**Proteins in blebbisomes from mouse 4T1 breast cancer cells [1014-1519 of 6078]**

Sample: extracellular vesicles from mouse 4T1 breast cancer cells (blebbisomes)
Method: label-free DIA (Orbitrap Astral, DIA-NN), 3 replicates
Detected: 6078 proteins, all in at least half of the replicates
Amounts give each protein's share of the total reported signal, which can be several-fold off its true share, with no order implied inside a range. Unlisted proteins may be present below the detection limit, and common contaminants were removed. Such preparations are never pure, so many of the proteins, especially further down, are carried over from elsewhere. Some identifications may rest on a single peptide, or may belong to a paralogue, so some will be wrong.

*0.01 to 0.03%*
Aacs; Abcc4; Abcd3; Abce1; Abi1; Abracl; Acad8; Acadsb; Acp1; Acp6; Acta2; Actr1a; Adam10; Adgrl2; Afdn; Akr1b1; Aldh9a1; Anln; Anp32b; Anxa11; Anxa4; Anxa7; Ap1g1; Ap2a2; Aph1a; Aplp2; Arcn1; Arhgef2; Atad1.
Atl3; Atp13a1; Bcat2; Blmh; Bst1; Bzw1; Bzw2; Cab39; Cacybp; Carm1; Cars1; Cav2; Cavin1; Cd2ap; Cdipt; Chmp1a; Chmp2a; Chp1; Cldn7; Clpb; Clpp; Cmc1; Cmtm7; Comt; Copb1; Copz1; Coro1c; Cox5a; Cox6a1.
Cpne3; Cpt2; Csnk2a2; Ctps1; Cyb5r1; Dars1; Dars2; Ddb1; Ddx17; Ddx5; Dhcr7; Dhrs1; Dhrs4; Dlg1; Dnaja1; Dnajb11; Dnajc11; Dnajc8; Dnm1l; Dnm2; Dnmbp; Dpm1; Dpysl2; Dsp; Dtymk; Ebp; Edil3; Eftud2; Eif2s2.
Eif3d; Eif4a3; Eif4h; Elob; Elovl5; Emc4; Entpd3; Ephb2; Exog; Fads2; Fam210a; Fam3c; Farsb; Fdps; Fdxr; Fen1; Fermt1; Fkbp4; Fmnl2; Foxred1; Fpgs; Frmd6; Galk1; Galnt2; Gapvd1; Gart; Gba1; Gcn1; Gfpt1.
Gja1; Glb1; Glrx3; Gmps; Gnai3; Gng10; Gng12; Gng5; Gns; Got1; Gpnmb; Gps1; Gpx8; Grhpr; Grpel2; H1-4; Hddc2; Hexb; Hgsnat; Hnrnpu; Hspa13; Hspa2; Hspg2; Hsph1; Htra1; Iars1; Insr; Ipo4; Ist1.
Isyna1; Kirrel1; Kpna6; Lamb3; Laptm4a; Lims1; Lrrc8a; Lsr; Lss; Lyn; Lypla1; Mad2l1; Mapk1; Marcksl1; Mccc1; Mcu; Mesd; Mff; Mfsd10; Mgst1; Mipep; Mmp9; Mmut; Moxd1; Mpc2; Mpdu1; Mpst; Mpzl2; Mrpl15.
Mrpl19; Mrpl20; Mrpl23; Mrpl27; Mrpl40; Mrpl43; Mrpl44; Mrpl47; Mrps2; Mrps21; Mrps26; Mrps31; Mrps33; Mrps9; Msmo1; mt-Nd3; Mtarc2; Mtdh; Mthfd1; Mtnd5; Mtpap; Mvp; Mybbp1a; Myo1d; Nap1l4; Napa; Nckap1; Ndufa8; Ndufa9.
Ndufaf1; Ndufaf2; Ndufb2; Nfs1; Npc1; Nras; Nt5c2; Nt5dc3; Nup93; Ocln; Opa3; Ormdl3; Ostf1; Pak2; Palld; Pals2; Parva; Pcca; Pcmt1; Pcna; Pdhx; Pdk1; Pdlim5; Pecr; Pgap1; Pgs1; Piezo1; Pigt; Pla2g15.
Pla2g4a; Plcb3; Plekho1; Plet1; Plpp2; Podxl; Pon2; Ppif; Prep; Prpf19; Psmb3; Psmb5; Psmc4; Psmc5; Psmd12; Psmd5; Ptdss2; Ptges3; Ptpmt1; Pura; Pygb; Rab21; Rab27a; Rab31; Rab32; Rab5a; Rai14; Rangap1; Rars2.
Rbbp4; Rheb; Rnf24; Rnpep; Romo1; Rpl10; Rpl27; Rpl35; Rpusd4; Rras2; Sbds; Scamp3; Scp2; Sdc1; Sdhd; Sdr39u1; Sec23b; Sec61g; Septin9; Sf3b1; Sfxn2; Sgpl1; Sgta; Skp1; Slc12a4; Slc1a4; Slc38a1; Slc39a14; Slc4a11.
Slc7a1; Snrpb; Snrpd3; Sntb2; Snx2; Snx3; Soat1; Sod1; Spg7; Sqstm1; Sri; Srsf3; St14; Stard3nl; Steap2; Steap3; Strap; Sumo2; Supv3l1; Surf1; Synj2bp; Taco1; Tapbp; Tax1bp3; Terf2; Tfb2m; Timm10; Timm17b; Timm23.
Timm29; Timm8b; Tjp2; Tkt; Tm9sf4; Tmem165; Tmem176b; Tmem256; Tmtc3; Tpd52; Tpd52l2; Trmt10c; Tsg101; Tsn; Txndc12; Txnrd2; Ube2l3; Upf1; Usp14; Vangl1; Vma21; Vps4a; Wls; Yes1.

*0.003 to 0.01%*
Aaas; Abcb8; Abhd10; Acp2; Adsl; Agpat1; Akr1a1; Aldh5a1; Antkmt; Arl2; Atp6ap1; Atpaf2; Banf1; Capn2; Cd276; Cd82; Cdc37; Ckap5; Clptm1l; Cltb; Clu; Cnih4; Cnn2; Col4a2; Copg1; Cox7a2l; Cr1l; Crat.
Csnk1d; Csnk1g3; Csrp1; Ctsa; Ctsc; Ctsh; Cyth2; Dcakd; Decr1; Dhx15; Dhx9; Dnajb12; Dnajc10; Dock7; Dpm3; Dpy19l1; Dync1li1; Dynll1; Echdc3; Eif1; Eif2a; Eif3h; Eif4g2; Eif5b; Elavl1; Elovl7; Eral1; Esyt1.
Fkbp3; Gbp3; Gcdh; Gdpd1; Glod4; Gpaa1; Gusb; H2-Eb1; Hdac1; Hnrnpm; Idh1; Impa1; Kif4; Lactb; Lama5; Lamc1; Lars1; Ldah; Lpcat1; Lrba; Lrrc8d; Lyrm4; Map1b; Map2k2; Mcm3; Mfsd1; Mgat4b; Mms22l.
Mrpl58; Mrps10; Mrps24; Mtnd4; Mtpn; Myg1; Naa15; Nedd4; Nrp2; Nup62; Oxsr1; Pacsin3; Pcyox1l; Pde2a; Pdlim7; Pfdn2; Pi4ka; Pigk; Pip4p1; Pkp2; Pnpla2; Poglut1; Prmt5; Prom2; Psmc6; Psmd1; Psph; Ptges2.
Ptrh2; Pttg1ip; Qars1; Rab23; Rad23b; Rap1a; Rps11; Rps27; Scrib; Sdc4; Sec11c; Sfpq; Sh3bgrl3; Slc12a7; Slc20a1; Slc4a4; Smim15; Sms; Smurf2; Snd1; Snrpd2; Src; Srsf7; Stx12; Stx4; Taf6; Tamm41; Tbk1.
Tex264; Timm10b; Timmdc1; Tm4sf1; Tmem106b; Tmem63b; Tmem87a; Tmx4; Tnpo3; Tpm2; Trmt112; Tsfm; Tst; U2af2; Uba7; Ube2m; Ugp2; Uqcc2; Usp47; Usp9x; Vsx1; Wars2; Yars1.